Title: Small molecules annotated in commercial and home-brewed beers

Several commercial and home-brewed beers were analysed as part of a global foodomics survey of beverages. Samples were extracted with ethanol and run on reversed-phase liquid chromatography with positive-mode tandem mass spectrometry. Compounds were named by matching their fragment spectra to reference libraries. Beer is brewed from malted barley and fermented by brewer's yeast.

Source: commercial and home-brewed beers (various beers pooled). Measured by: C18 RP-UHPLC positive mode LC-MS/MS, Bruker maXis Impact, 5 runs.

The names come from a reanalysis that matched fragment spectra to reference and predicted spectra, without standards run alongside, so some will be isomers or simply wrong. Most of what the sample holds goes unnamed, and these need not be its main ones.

Feruloylputrescine: seen in 5 of 5 runs; Glycerophosphocholine: seen in 5 of 5 runs; Tryptophan: seen in 5 of 5 runs; pyroGlu-Pro: seen in 4 of 5 runs; Tetrahydroharman-3-carboxylic acid: seen in 4 of 5 runs; 1-beta-D-Glucopyranosyl-tryptophan: seen in 3 of 5 runs; Tyrosine: seen in 3 of 5 runs; 1-Acetyl-beta-carboline: seen in 2 of 5 runs; Feruloyltyramine: seen in 2 of 5 runs.

Hydroxycinnamic acid amides such as feruloylputrescine and feruloyltyramine are typical of barley and malt. Tetrahydroharman-3-carboxylic acid and 1-acetyl-beta-carboline are beta-carbolines that form from tryptophan during fermentation and heating, and tetrahydroharman-3-carboxylic acid is well documented in beer. The dipeptide pyroGlu-Pro fits the protein breakdown that occurs in malting and brewing.